**Dephospho-CoA kinase domain containing (DCAKD) in Canis lupus**

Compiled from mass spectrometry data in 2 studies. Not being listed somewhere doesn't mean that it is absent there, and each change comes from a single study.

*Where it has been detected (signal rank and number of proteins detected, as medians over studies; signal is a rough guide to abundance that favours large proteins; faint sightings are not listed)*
* endothelial colony-forming cells | rank 3900 of 7200 (1 study)

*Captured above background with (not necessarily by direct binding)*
* claudin 10b pull-down vs GFP alone — anti-GFP pull-downs from MDCK-C7 cells expressing tagged human claudins or GFP — 14-fold (n=4)
* claudin 15 pull-down vs GFP alone — anti-GFP pull-downs from MDCK-C7 cells expressing tagged human claudins or GFP — 6.1-fold (n=4)